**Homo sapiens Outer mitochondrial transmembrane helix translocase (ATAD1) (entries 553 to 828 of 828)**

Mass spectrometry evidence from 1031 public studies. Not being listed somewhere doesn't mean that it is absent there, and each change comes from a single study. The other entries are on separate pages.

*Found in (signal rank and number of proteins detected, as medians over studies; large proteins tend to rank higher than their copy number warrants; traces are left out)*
* craniopharyngioma  rank 2900 of 5300 (1 study)
* occipital cortex  rank 2500 of 3800 (1 study)
* bone marrow mesenchymal progenitor cells  rank 2400 of 3500 (1 study)
* T2 cells  rank 2800 of 4700 (1 study)
* CD4+ CAR-T cells  rank 2900 of 5100 (1 study)
* imBMEP-A cells  rank 2400 of 3500 (1 study)
* colon  rank 2700 of 4400 (3 studies, 2600 to 3000)
* SEM cells  rank 3700 of 8100 (1 study)
* HCT-15 cells  rank 3100 of 5900 (2 studies, 2300 to 4000)
* myotubes  rank 2800 of 4800 (1 study)
* CD34+ bone marrow cells  rank 2600 of 4100 (1 study)
* mesangial cells  rank 3400 of 6800 (1 study)
* MRC-5 cells  rank 2400 of 3500 (1 study)
* valve interstitial cells  rank 3600 of 7600 (1 study)
* CD8+ CAR-T cells  rank 3300 of 6400 (1 study)
* HBEC3-KT cells  rank 2800 of 4600 (1 study)
* GSC456 glioblastoma stem cells  rank 3400 of 7000 (1 study)
* NT2-D1 cells  rank 2900 of 4800 (1 study)
* NLF cells  rank 2500 of 3600 (1 study)
* 1BR3-hTERT cells  rank 3600 of 7400 (1 study)
* kidney tubules  rank 2900 of 5000 (1 study)
* SK-MEL-2 cells  rank 3400 of 6600 (1 study)
* high-grade glioma  rank 2800 of 4600 (1 study)
* LM2 cells  rank 3600 of 7400 (1 study)
* LX-2 cells  rank 3600 of 7300 (2 studies, 2900 to 4200)
* ovarian carcinoma  rank 2800 of 4400 (1 study)
* KCNR cells  rank 3900 of 8700 (1 study)
* SaOS-2 cells  rank 3500 of 7000 (1 study)
* KBM-7 cells  rank 3700 of 7500 (1 study)
* H9 embryonic stem cells  rank 2900 of 4600 (1 study)
* diffuse intrinsic pontine glioma cells  rank 2600 of 3800 (1 study)
* fibroblasts (Homo sapiens with human cytomegalovirus)  rank 3500 of 6600 (1 study)
* BJ-5ta cells  rank 3400 of 6400 (1 study)
* DU145 cells  rank 3400 of 6200 (2 studies, 3100 to 3700)
* KM12SM cells  rank 3500 of 6700 (1 study)
* AMO-1 cells  rank 3100 of 5300 (1 study)
* KM12C cells  rank 3600 of 6800 (1 study)
* fibroblasts (Homo sapiens with Murine respirovirus)  rank 3800 of 7300 (1 study)
* NALM-6 cells  rank 4000 of 8100 (1 study)
* umbilical vein endothelial cells  rank 3400 of 5900 (3 studies, 3000 to 3700)
* patient-derived glioblastoma cells  rank 2800 of 4100 (1 study)
* SKOV3-IP1 cells  rank 3500 of 6300 (1 study)
* PNT1A cells  rank 3300 of 5300 (1 study)
* urinary bladder  rank 3000 of 4600 (1 study)
* IMR-90 cells  rank 3900 of 7500 (1 study)
* liver sinusoidal endothelial cells  rank 3800 of 6800 (1 study)
* coronary artery endothelial cells  rank 3200 of 4800 (1 study)
* brain microvascular endothelial cells  rank 3300 of 5100 (4 studies, 2700 to 3600)
* A1847 cells  rank 3100 of 4400 (1 study)
* vertebra  rank 3500 of 5700 (1 study)
* transplanted colon organoids  rank 3200 of 4700 (1 study)
* iPSC-derived cardioids  rank 3200 of 4600 (1 study)
* MAST109 cells  rank 4400 of 8700 (1 study)
* tumor  rank 3700 of 6200 (1 study)
* OCI-Ly1 cells  rank 4200 of 7900 (1 study)
* pelvis  rank 3500 of 5400 (1 study)
* RCC4 cells  rank 3800 of 6300 (1 study)
* gingival fibroblasts (Homo sapiens with Human alphaherpesvirus 1)  rank 3500 of 5200 (1 study)
* skull  rank 3500 of 5100 (1 study)
* KM12L4a cells  rank 3800 of 5600 (1 study)
* Mast97 cells  rank 4800 of 8700 (1 study)
* HFFF-TERT fibroblasts (Homo sapiens with human cytomegalovirus)  rank 3900 of 5800 (1 study)
* metastatic pancreatic ductal adenocarcinoma tumor  rank 4400 of 7000 (1 study)
* lymphoma cell lines  rank 6200 of 9100 (1 study)

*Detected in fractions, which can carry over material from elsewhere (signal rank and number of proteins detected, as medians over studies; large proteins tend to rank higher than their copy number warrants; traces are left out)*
* HCT116 cells, mitochondria  rank 170 of 1900 (2 studies, 150 to 200)
* HEK293 cells, mitochondria  rank 300 of 3100 (6 studies, 200 to 680)
* SK-N-AS cells, plasma membrane  rank 370 of 4400 (1 study)
* HAP1 cells, mitochondria  rank 330 of 2700 (1 study)
* SHEP21N cells, membranes  rank 360 of 3200 (1 study)
* K562 cells, mitochondria  rank 380 of 3100 (1 study)
* glioblastoma cells, mitochondria-associated membranes  rank 680 of 7500 (1 study)
* SH-SY5Y cells, mitochondria  rank 480 of 3000 (1 study)
* Caco-2 cells, membranes  rank 480 of 2600 (1 study)
* Kelly cells, plasma membrane  rank 550 of 3400 (1 study)
* RPE1 cells, chromatin  rank 660 of 4600 (1 study)
* retinal pigment epithelium, mitochondria-enriched fraction  rank 640 of 4100 (1 study)
* HEK293 cells, soluble fraction  rank 660 of 4300 (1 study)
* HCT116 cells, nucleus  rank 700 of 4700 (1 study)
* lung adenocarcinoma cell lines, membranes  rank 490 of 2200 (1 study)
* IMR-5 cells, plasma membrane  rank 700 of 4500 (1 study)
* iPSC-derived cardiac fibroblast matrix, decellularized extracellular matrix  rank 800 of 5700 (1 study)
* SH-SY5Y cells, plasma membrane  rank 740 of 4600 (1 study)
* P493-6 cells, membranes  rank 570 of 2700 (1 study)
* dermal fibroblasts, extracellular matrix  rank 410 of 1400 (1 study)
* NCI-H358 tumoroids, extracellular matrix extract  rank 550 of 2500 (1 study)
* HEK293T cells, mitochondria  rank 580 of 2800 (3 studies, 350 to 590)
* MOLM-13 cells, mitochondria  rank 510 of 2100 (1 study)
* SK-N-BE(2)-C cells, plasma membrane  rank 830 of 4900 (1 study)
* HEK293 cells, polysome fractions 9-10  rank 690 of 2900 (1 study)
* MDA-MB-231 cells, membranes  rank 880 of 4300 (1 study)
* K562 cells, mitochondria insoluble fraction  rank 700 of 2700 (1 study)
* cerebral cortex, synaptoneurosomes  rank 1100 of 5400 (1 study)
* U2OS cells, chromatin  rank 850 of 3100 (1 study)
* N/TERT keratinocytes, cell surface  rank 820 of 2800 (1 study)
* neuroblastoma xenograft, plasma membrane  rank 1000 of 4400 (1 study)
* HEK293F cells, microsomes  rank 980 of 3500 (1 study)
* iPSC-derived motor neurons, synaptosomes  rank 970 of 3300 (1 study)
* HEK293 cells, chromatin  rank 1200 of 4500 (1 study)
* HEK293T cells, REEP5-positive ER membrane vesicles  rank 1100 of 3700 (1 study)
* NB-EBC1 cells, plasma membrane  rank 1300 of 5000 (1 study)
* PC-3 cells, membranes  rank 1300 of 4600 (1 study)
* fibroblasts, organelles  rank 1600 of 6700 (1 study)
* engineered vascular tissue, ECM-enriched extract (guanidine)  rank 1800 of 7800 (1 study)
* fibroblasts, organelles (Homo sapiens with Murine respirovirus)  rank 1600 of 6700 (1 study)
* A549 cells, early endosomes (Homo sapiens with Influenza A virus)  rank 1900 of 7400 (1 study)
* cerebral cortex, microvessels  rank 1700 of 6100 (1 study)
* engineered vascular tissue, soluble extract  rank 2000 of 8100 (1 study)
* angular gyrus, sarkosyl-insoluble fraction  rank 2100 of 7500 (1 study)
* IMR-90 cells, insoluble fraction  rank 2100 of 7300 (1 study)

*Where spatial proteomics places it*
* mitochondrion  NCI-H1568 cells, NCI-H1975 cells, NCI-H2009 cells, NCI-H727 cells, Flp-In 293 cells, MRC-5 cells, HFFF2 cells, fibroblasts, U2OS cells, liver, HEK293 cells, SGBS adipocytes, iNeurons, iPSC-CMs, A549 cells

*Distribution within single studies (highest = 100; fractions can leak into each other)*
* biliary tract cancer cell lines 100, upper aerodigestive tract cancer cell lines 90, autonomic ganglia cancer cell lines 84, endometrium cancer cell lines 68, down to pleura cancer cell lines 42
* T47D cells 100, MDA-MB-157 cells 78, SUM149PT cells 65, HCC38 cells 59, down to BT-20 cells 43
* SUM185PE cells 100, MDA-MB-468 cells 80, MDA-MB-453 cells 75, MDA-MB-231 cells 74, down to HCC1937 cells 29
* hepatocytes 100, hepatic stellate cells 72, Kupffer cells 26, liver sinusoidal endothelial cells 18
* Kasumi-1 cells 100, HL-60 cells 92, NB4 cells 73, ME-1 cells 66, down to MM1 cells 21
* A375 cells 100, SK-MEL-1 cells 88, SH-4 cells 70, SK-MEL-3 cells 70, down to RPMI-7951 cells 6
* SU.86.86 cells 100, TT cells 95, KYSE-270 cells 85, COR-L24 cells 47
* Caco-2 cells membranes 100, PNT2 cells membranes 49, SK-BR-3 cells membranes 24
* SNU-182 cells 100, HuH-6 cells 73, HepG2 cells 60, HLE cells 55, down to Huh7 cells 29
* NCI-H2030 cells 100, A431 cells 95, NCI-H1975 cells 67, MCF7 cells 66, down to K562 cells 43
* HPAC cells 100, AsPC-1 cells 90, SW1990 cells 72, Panc 10.05 cells 66, down to PANC-1 cells 48
* SNU-182 cells 100, Huh-6 cells 73, HepG2 cells 60, HLE cells 55, down to Huh7 cells 29
* GIN8 cells 100, astrocytes 81, GIN31 cells 19
* GIN8 cells membranes 100, astrocytes membranes 85, GIN31 cells membranes 22
* OVSAHO cells 100, NIH:OVCAR-3 cells 97, CaOV3 cells 89, A2780 cells 48, down to SK-OV-3 cells 24
* NOMO-1 cells 100, MOLM-16 cells 82, K562 cells 45
* fractions of HEK293T cells: REEP5-positive ER membrane vesicles 100, microsomes 35, whole 34
* fractions of MDA-MB-231 cells: large extracellular vesicles 100, blebbisomes 86, motile vesicles 73, small extracellular vesicles 10

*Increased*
* human A375 melanoma cells; riboflavin-deficient vs 1 µM riboflavin medium, 144 h: 1.9-fold (n=5)
* human A375 melanoma cells; CR-1-31-B (10 nM, 36 h) vs DMSO: 1.7-fold (n=4)
* BRAF-inhibitor-resistant human A375R melanoma cells selected with PLX4032; CR-1-31-B (10 nM, 36 h) vs DMSO: 1.5-fold (n=4)
* human bone marrow-derived mesenchymal stromal cells expanded in culture; adipogenic differentiation (14 days) vs undifferentiated: 2.8-fold (n=5)
* human cultured cells; cysteine vs untreated: 1.9-fold (n=3)
* human neural stem cells differentiated in culture for 14 days vs human neural stem cells in culture; 14 days of differentiation (PBS) vs undifferentiated: 1.7-fold (n=3)
* human neocortex-derived neuroepithelial stem cell cultures; 60 days of differentiation vs undifferentiated stem cells: 2.2-fold (n=3)
* human neocortex-derived neuroepithelial stem cell cultures; 90 days of differentiation vs undifferentiated stem cells: 1.9-fold (n=3)
* human neocortex-derived neuroepithelial stem cell cultures; 120 days of differentiation vs undifferentiated stem cells: 2-fold (n=2)
* adipocytes differentiated in culture from stromal vascular fraction cells of human subcutaneous adipose tissue; rosiglitazone vs solvent control: 1.5-fold (n=7)
* pan-cytokeratin-positive keratinocytes laser-microdissected from FFPE skin biopsies of people; toxic epidermal necrolysis vs healthy skin: 2-fold (n=5)
* human EW-3 Ewing sarcoma cells with doxycycline-inducible EWSR1-ERG shRNA; doxycycline-induced EWSR1-ERG knockdown vs untreated: 1.5-fold (n=3)
* microdissected parenchymal regions of pancreas from pancreatic ductal adenocarcinoma patients; neoplastic parenchyma vs histologically healthy acinar parenchyma: 3.6-fold (n=9)
* laser-microdissected epithelial cells from human fallopian tube lesions and high-grade serous carcinoma; invasive carcinoma vs FOXJ1-negative epithelium: 1.6-fold (n=6)
* human GSC456 glioblastoma stem cells; YRDC knockdown vs control knockdown, both in high threonine medium: 1.3-fold (n=4)
* human HEK293 cells; MFN2-FLAG re-expression vs MFN2 knockout: 1.6-fold (n=5)
* human HFF-1 foreskin fibroblasts; HCMV infection (72 h) vs mock, in wild-type cells: 1.7-fold (n=4)
* human HMC3 microglial cells; Torin2 (24 h) vs DMSO: 1.8-fold (n=3)
* human HT29 colorectal cancer cells; PHD2 and GSTP1 double knockout vs control: 1.7-fold (n=3)
* proliferative early-passage human IMR90 lung fibroblasts; Inflachromene (5 days) vs untreated: 1.7-fold (n=3)
* human hiPSC-derived Ngn2-induced neurons vs human hiPSCs; Ngn2-induced neurons (18 days) vs hiPSCs: 2.4-fold (n=2)
* H9 human embryonic stem cells differentiating into induced neurons by NGN2 induction; day 12 vs day 0 of neuronal differentiation: 1.3-fold (n=2)
* day-12 induced neurons derived from human H9 embryonic stem cells; ATG12 knockout vs wild type: 1.8-fold (n=3)
* human iPSC-derived NGN2-induced glial-free excitatory neurons (igNeurons) differentiated from iPSCs; 9 days of differentiation vs undifferentiated iPSCs: 3.2-fold (n=3)
* human iPSC-derived NGN2-induced glial-free excitatory neurons (igNeurons) differentiated from iPSCs; day 40 neurons vs undifferentiated iPSCs: 5.6-fold (n=3)
* human iPSC-derived cells carrying doxycycline-inducible NGN2, cultured feeder-free; day 7 of neuronal induction vs undifferentiated iPSCs: 1.8-fold (n=3)
* human iPSC-derived cells carrying doxycycline-inducible NGN2, cultured feeder-free; day 14 of neuronal induction vs undifferentiated iPSCs: 1.9-fold (n=3)
* human induced pluripotent stem cells 201B7 vs human dermal fibroblasts HDF1388 in culture; iPSC 201B7 vs parental dermal fibroblasts: 2.2-fold (n=3)
* human iPSC-derived endothelial cells vs human induced pluripotent stem cells; iPSC-derived endothelial cells (day 21) vs undifferentiated iPSCs: 1.7-fold (n=3)
* human KOLF2.1J iPSCs differentiated into neurons in culture; day 7 of neuronal differentiation vs undifferentiated iPSCs: 2.1-fold (n=5)
* human KOLF2.1J iPSCs differentiated into neurons in culture; day 10 of neuronal differentiation vs undifferentiated iPSCs: 2.4-fold (n=5)
* human KOLF2.1J iPSCs differentiated into neurons in culture; day 14 of neuronal differentiation vs undifferentiated iPSCs: 2.9-fold (n=5)
* human KOLF2.1J iPSCs differentiated into neurons in culture; day 21 of neuronal differentiation vs undifferentiated iPSCs: 3.1-fold (n=5)
* human KOLF2.1J iPSCs differentiated into neurons in culture; day 28 of neuronal differentiation vs undifferentiated iPSCs: 2.9-fold (n=5)
* human NGN3-inducible iPSC-derived neurons (NGN3m line) differentiated in culture; day 5 vs day 3 of doxycycline-induced NGN3 differentiation: 2.1-fold (n=3)
* human Ff-I01 iPSCs differentiated into hepatocyte-like cells in 2D culture; day 4 of differentiation vs day 0 iPSCs: 1.4-fold (n=2)
* human Ff-I01 iPSCs differentiated into hepatocyte-like cells in 2D culture; day 7 of differentiation vs day 0 iPSCs: 2.6-fold (n=3)
* human Ff-I01 iPSCs differentiated into hepatocyte-like cells in 2D culture; day 9 of differentiation vs day 0 iPSCs: 2.1-fold (n=3)
* human Ff-I01 iPSCs differentiated into hepatocyte-like cells in 2D culture; day 11 of differentiation vs day 0 iPSCs: 1.9-fold (n=3); this study has 3 more such comparisons
* human JeKo-1 mantle cell lymphoma cells with CRISPR activation; CTL019 CAR-T cells (3 days) vs no CAR-T cells, non-targeting control: 1.5-fold (n=3)
* immortalized human KM155C25 skeletal muscle satellite cells; differentiation day 3 (72 h) vs proliferating myoblasts (day -1): 1.4-fold (n=3)
* immortalized human KM155C25 skeletal muscle satellite cells; differentiation day 4 (96 h) vs proliferating myoblasts (day -1): 1.3-fold (n=3)
* human LUHMES cells differentiated towards neurons in culture; day 15 of differentiation vs day 0, wild type: 2.1-fold (n=3)
* human MDA-MB-231 breast cancer cells; palbociclib (7 days) vs DMSO, serum-free medium for the last 24 h: 1.4-fold (n=3)
* human MHH-ES-1 Ewing sarcoma cells with doxycycline-inducible EWSR1-FLI1 shRNA; doxycycline-induced EWSR1-FLI1 knockdown vs untreated: 1.6-fold (n=3)
* primary human myotubes differentiated in culture from skeletal muscle myoblasts in serum-free medium; day 10 vs day 1 of differentiation, without IGF1: 1.7-fold (n=4)
* primary human myotubes differentiated in culture from skeletal muscle myoblasts in serum-free medium; day 10 vs day 1 of differentiation, with IGF1: 2.1-fold (n=4)
* human PaTu-8902 pancreatic cancer cells; 500 nM brequinar (7 days) vs DMSO: 1.5-fold (n=3)
* human PaTu-8902 pancreatic cancer cells; 5 uM brequinar (7 days) vs DMSO: 1.5-fold (n=3)
* human ReNcell neural stem cells differentiated into neurons; day 18 vs day 0 of neuronal induction, 2D culture: 1.6-fold (n=2)
* human ReNcell neural stem cells differentiated into neurons; day 8 vs day 0 of neuronal induction, 3D culture: 1.4-fold (n=2)
* human ReNcell neural stem cells differentiated into neurons; day 18 vs day 0 of neuronal induction, 3D culture: 1.4-fold (n=2)
* primary human retinal endothelial cells; miR-143 mimic vs scrambled control miRNA: 2.4-fold (n=4)
* human SH-SY5Y neuroblastoma cells; retinoic acid in 10% FBS for 6 days vs undifferentiated: 2.3-fold (n=3)
* human SH-SY5Y neuroblastoma cells; retinoic acid then retinoic acid plus TPA in 10% FBS for 6 days vs undifferentiated: 2.6-fold (n=3)
* human SH-SY5Y neuroblastoma cells; retinoic acid in 3% FBS for 6 days vs undifferentiated: 1.7-fold (n=3)
* human SW620 colorectal cancer cells; oxaliplatin vs untreated, both with scramble siRNA: 5.2-fold (n=3)
* in vitro stimulated primary human T cells; chronic vs acute stimulation at day 6: 2-fold (n=3)
* PMA-differentiated human THP-1 macrophages vs human THP-1 cells; PMA-differentiated M0 macrophages vs undifferentiated THP-1 monocytes: 1.7-fold (n=3)
* human U251 glioblastoma cells under continuous temozolomide treatment; temozolomide for 6 days vs untreated: 1.6-fold (n=5)
* human U251 glioblastoma cells under continuous temozolomide treatment; temozolomide for 10 days vs untreated: 1.6-fold (n=5)
* human U-2 OS osteosarcoma cells; CPSF6 knockdown vs non-silencing control, both at 37 °C: 1.5-fold (n=4)
* human U-2 OS osteosarcoma cells; CPSF6 knockdown vs non-silencing control, both at 32 °C: 1.6-fold (n=4)
* human U-2 OS osteosarcoma cells; CPSF6 knockdown vs non-silencing control, both at 39 °C: 1.8-fold (n=4)
* human WaGa Merkel cell carcinoma cells; TA shRNA knockdown vs no knockdown, both with doxycycline for 9 days: 1.9-fold (n=3)

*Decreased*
* brain tissue from human donors; c9+FTLD-TDP vs healthy control: 1.9-fold (n=10)
* brain organoids derived from human induced pluripotent stem cells; novel reassortant OROV infection vs mock: 1.5-fold (n=3)
* human C3A hepatocellular carcinoma cells; 3D culture vs 2D culture: 1.6-fold (n=3)
* engineered cardiac microtissues from human embryonic stem cell-derived cardiomyocytes and fibroblasts; hESC-macrophage engraftment vs no macrophages, day 3: 1.5-fold (n=7)
* frontal cortex tissue homogenates from human donors; cerebral amyloid angiopathy vs non-demented controls (Braak 0-3): 1.7-fold (n=5)
* human HAP1 cells; NAA35 knockout vs wild type: quantified only in wild type (n=4)
* human HEK293 cells; MFN2 knockout vs wild type: 1.5-fold (n=5)
* human HEK293T cells; cysteine-free medium vs complete medium (24 h): 1.6-fold (n=4)
* human HEK293T cells; MLN4924 vs DMSO in cysteine-free medium: 2-fold (n=4)
* CD34-positive hematopoietic stem cells from mobilized peripheral blood of healthy donors, expanded in vitro; 14 days on 2D polystyrene vs day 0: 1.6-fold (n=4)
* immature hepatocytes (day 16 of differentiation) derived from human embryonic stem cells; HNF4A DNA-binding domain deletion vs wild type, at day 16: 1.7-fold (n=4)
* human HFE145 gastric epithelial cells; IQGAP1 knockout vs parental: 3.4-fold (n=4)
* human HT-29 colorectal adenocarcinoma cells; 25 µM mitragynine (24 h) vs DMSO vehicle: 1.9-fold (n=5)
* human NGN3-inducible iPSC-derived neurons (NGN3m line) differentiated in culture; day 1 vs day 0 of doxycycline-induced NGN3 differentiation: 1.5-fold (n=3)
* human NGN3-inducible iPSC-derived neurons (NGN3m line) differentiated in culture; day 3 vs day 0 of doxycycline-induced NGN3 differentiation: 1.6-fold (n=3)
* human K562 leukemia cells; CDS2 knockout vs control sgRNA: 1.6-fold (n=4)
* lysosomes isolated by Lyso-IP from human K562 CRISPRi cells (total lysosomal extract); MYLIP knockdown vs non-targeting control: 1.4-fold (n=3)
* kidney organoids differentiated from human induced pluripotent stem cells; day 34 vs day 22 of differentiation: 2.8-fold (n=3)
* human LNCaP prostate cancer cells vs human RWPE-1 benign prostate epithelial cells; LNCaP prostate cancer cells vs benign RWPE-1 cells, both in MEM: 2.1-fold (n=3)
* human MCF7 breast cancer cells; STARD7 shRNA knockdown vs control shRNA: 2.1-fold (n=3)
* human MP41 uveal melanoma cells expressing Cas9 with a doxycycline-inducible CDS2 sgRNA; doxycycline-induced CDS2 knockout vs DMSO vehicle: 1.5-fold (n=3)
* human NCI-H2030 lung cancer cells; CDS2 knockout vs control sgRNA: 1.6-fold (n=4)
* human OMM2.5 uveal melanoma cells expressing Cas9 with a doxycycline-inducible CDS2 sgRNA; doxycycline-induced CDS2 knockout vs DMSO vehicle: 2.1-fold (n=3)
* human PC3 prostate cancer cells vs human RWPE-1 benign prostate epithelial cells; PC3 prostate cancer cells vs benign RWPE-1 cells, both in MEM: 2.7-fold (n=3)
* human RD embryonal rhabdomyosarcoma cells; STAU1 knockdown vs control: 2.6-fold (n=3)
* human RPE1 cells arrested in G1 with palbociclib; palbociclib alone (enlarged) vs palbociclib plus Torin1 for 6 days: 1.4-fold (n=3)
* human SK-MEL-2 melanoma cells; CDS2 knockout vs control sgRNA: 1.8-fold (n=4)

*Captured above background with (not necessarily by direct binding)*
* anti-HA pull-downs from human A375 melanoma cells; HA-EDEM2 pull-down vs empty vector pull-down: 12-fold (n=3)
* anti-FLAG pull-downs from human AC16 cardiomyocytes; FLAG-PLIN5 pull-down vs FLAG-β-Gal pull-down: quantified only in PLIN5 wt IP (n=3)
* anti-FLAG pull-downs from human AC16 cardiomyocytes; FLAG-PLIN5(Δ461-463) pull-down vs FLAG-β-Gal pull-down: quantified only in PLIN5 Δ461-463 IP (n=3)
* neutravidin pull-downs of clicked probe-labeled proteins from human epithelial cancer cells; x-alk-TA probe with UV vs without UV: 2.2-fold (n=4)
* streptavidin pull-downs of biotinylated proteins from human HCT116 cells expressing endogenous miniTurbo fusions; TOM20-miniTurbo BioID vs CPT1A-miniTurbo BioID control: 2.7-fold (n=2)
* Sec61b pull-downs from human HEK293 cells; wild-type Sec61b pull-down vs control pull-down: 15-fold (n=2)
* Sec61b pull-downs from human HEK293 cells; wild-type Sec61b pull-down with ER stress-inducing drug vs control pull-down: 16-fold (n=2)
* streptavidin pull-downs of biotinylated proteins from mitochondria of human HEK293 Flp-In T-REx cells expressing BirA* fusions; GTPBP8-BirA* vs mitochondrial targeting sequence-BirA* control: 2.2-fold (n=3)
* streptavidin pull-downs of biotinylated proteins from human HEK293 cells expressing split-TurboID constructs; RAB5C-SAMM50 split-TurboID vs SAMM50 C-terminal half alone, both with Twinkle K319E expression: quantified only in RAB5C-SAMM50 split (n=4)
* StrepTactin pull-downs from doxycycline-induced human HEK 293 cells overexpressing a Strep-HA-tagged bait; SLC4A4 pull-down vs GFP alone: quantified only in SLC4A4 (n=2)
* anti-FLAG pull-downs of mitochondria from human HEK293 Flp-In T-REx cells; FLAG-TOM20 pull-down vs control pull-down: 14-fold (n=4)
* antibody-guided proximity-labeling pull-downs from human HEK293T cells; anti-TOMM20 antibody vs control IgG: 9.9-fold (n=3)
* anti-GFP pull-downs from human HEK293T cells transiently expressing split-Venus fragments; FAM134C homodimer pull-down vs Venus fragments alone: quantified only in FAM134C homodimer (n=3)
* anti-FLAG pull-downs from mitochondria of human HEK293T cells; TOMM22-FLAG pull-down vs empty vector control: 7.5-fold (n=3)
* anti-FLAG pull-downs from mitochondria of human HEK293T cells; TOMM22-FLAG pull-down vs empty vector pull-down: 7.2-fold (n=4)
* anti-FLAG pull-downs from mitochondria of human HEK293T cells; TOMM22-FLAG pull-down vs empty vector pull-down, both after tBu-PhoX crosslinking: 39-fold (n=5)
* human HEK293T cells expressing EMC3-mScarlet epitope-tag constructs; ER-tag anti-HA IP vs control-tag IP: quantified only in ER IP (n=3)
* anti-His pull-downs from human HEK293T Flp-In T-REx cells after DSP cross-linking and digitonin lysis; AFG3L2-His pull-down vs cells without His-tagged bait: 2.4-fold (n=4)
* anti-His pull-downs from human HEK293T Flp-In T-REx cells after DSP cross-linking and digitonin lysis; AFG3L2 E408Q-His pull-down vs cells without His-tagged bait: 2.8-fold (n=4)
* streptavidin pull-downs of biotinylated proteins from SGTA-knockout human HepG2 cells expressing BioID2 fusions; wild-type SGTA-BioID2 vs Myc-BioID2: quantified only in SGTA wild-type (n=3)
* streptavidin pull-downs from human cells with doxycycline-induced NRAS Q61R expression after 14 days of senescence induction; 673A-Ald probe pull-down vs DMSO no-probe control: 11-fold (n=4)
* streptavidin pull-downs from patient-derived glioblastoma culture U3017MG; endocytosed biotinylated capture vs control capture, hypoxia: quantified only in Endocytosed hypoxia (n=3)
* biotin-azide Neutravidin pull-downs of photo-crosslinked probe-labelled proteins from human SJSA-1 cells; OB-b3 probe (1 µM) vs null probe (20 µM): quantified only in OB-b3 probe (n=4)
* streptavidin-type (NeutrAvidin) enrichment of probe-labelled proteins from human SJSA-1 cells; OB-b3 probe vs parent compound OB-b alone: quantified only in probe (n=4)
* BioID proximity-labelled proteins from human T-REx HEK293 cells; Env BioID vs negative control: 9.7-fold (n=4)
* BioID proximity-labelled proteins from human T-REx HEK293 cells; NS2A BioID vs negative control: 7.7-fold (n=3)
* BioID proximity-labelled proteins from human T-REx HEK293 cells; NS2B BioID vs negative control: 7.6-fold (n=4)
* BioID proximity-labelled proteins from human T-REx HEK293 cells; NS4A BioID vs negative control: 5.5-fold (n=4); this study has 2 more such comparisons
* anti-GFP nanobody pull-downs from nuclear extracts of human U2OS cells; YFP-PML pull-down vs wild-type control pull-down, both untreated: 2.3-fold (n=4)
* APEX2 proximity-labelling streptavidin pull-downs from human U2OS Flp-In T-REx cells expressing mitochondria-anchored FRB-FIS1; APEX2-ULK1-K46I vs APEX2 alone, both tethered to mitochondria: 4.2-fold (n=3)

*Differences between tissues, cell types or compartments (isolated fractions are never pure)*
* Homo sapiens A549 cells; late vs early endosomes, infected without amphotericin B: 2-fold lower (n=3)
* Homo sapiens CD4+ T cells; membrane/organelle fraction vs cytosol, resting cells: 3.1-fold higher (n=3)
* cortical brain tissue of healthy adult humans; isolated cerebral vessels vs bulk cortical tissue: 2.3-fold higher (n=4)
* Homo sapiens cultured cells; nucleus vs cytoplasm in mock-infected cells: 3.1-fold higher (n=4)
* Homo sapiens foreskin fibroblasts; nuclear vs cytoplasmic fraction, mock-infected: 4.3-fold higher (n=3)
* Homo sapiens HEK293F cells; nuclear fraction vs cytoplasmic fraction: 5.3-fold higher (n=4)
* Homo sapiens; HT-29 cells vs iPSCs: 1.3-fold higher (n=3)
* Homo sapiens iPSC-derived cortical neurons; neurites vs somata, wild-type ZNF804A: 2.1-fold lower (n=5)
* Homo sapiens; KURAMOCHI vs OVSAHO cells: 2.2-fold lower (n=6)
* Homo sapiens; KURAMOCHI vs NIHOVCAR3 cells: 2.1-fold lower (n=6)
* Homo sapiens; KURAMOCHI vs CAOV3 cells: 2-fold lower (n=6)
* Homo sapiens; liver sinusoidal endothelial cells vs hepatocytes: 5.4-fold lower (n=3)
* extracellular vesicles from human MDA-MB-231 breast cancer cells; MoVes vs small EVs: 7.5-fold higher (n=3)
* Homo sapiens; islets vs exocrine tissue, non-pregnant: 1.7-fold higher (n=6)
* Homo sapiens; PC3 vs 22RV1 cells, both vehicle controls in full medium: 1.6-fold lower (n=2)
* Homo sapiens; SCC-25 cells vs HSC-6 cells: 2-fold higher (n=3)
* Homo sapiens trophectoderm stem cells; extruded nanovesicles vs whole cell lysate: 3.1-fold higher (n=5)

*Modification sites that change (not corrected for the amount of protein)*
* S317 phosphorylation (Q8NBU5): human BL-2 Burkitt lymphoma cells; 30 min anti-IgM stimulation vs unstimulated, both with DMSO solvent: 1.6-fold higher (n=2)
* S317 phosphorylation (Q8NBU5): human NCI-H358 lung cancer cells; MRTX1257 (72 h) vs DMSO: 1.7-fold lower (n=4)
* S317 phosphorylation (Q8NBU5): human SW837 colorectal cancer cells; MRTX1257 (24 h) vs DMSO: 1.6-fold lower (n=4)
* S317 and/or S322 phosphorylation (Q8NBU5): human iPSC-derived alveolar epithelial type 2 cells carrying doxycycline-inducible KRAS G12D; doxycycline-induced KRAS G12D vs vehicle: 1.3-fold higher (n=4)
* S322 phosphorylation (Q8NBU5): human OVCAR5 ovarian cancer cells; cisplatin for 24 h vs untreated, V5-CT45 cells: 4.7-fold higher (n=4)
* S322 phosphorylation (Q8NBU5): human pancreatic ductal adenocarcinoma cells; copanlisib plus subasumstat (24 h) vs vehicle control (24 h): 2.4-fold higher (n=3)
* S322 phosphorylation (Q8NBU5): human RPE1 epithelial cells; DYRK1B-SFB overexpression (doxycycline, 36 h) vs DYRK1B control line: 1.6-fold lower (n=2)
* S322 phosphorylation (Q8NBU5): differentiated human SGBS adipocytes at day 12; 2 µM rosiglitazone vs solvent control: 1.6-fold higher (n=4)
* S322 phosphorylation (Q8NBU5): differentiated human SGBS adipocytes at day 12 vs human SGBS preadipocytes; differentiated adipocytes (solvent) vs preadipocytes: 8.8-fold higher (n=4)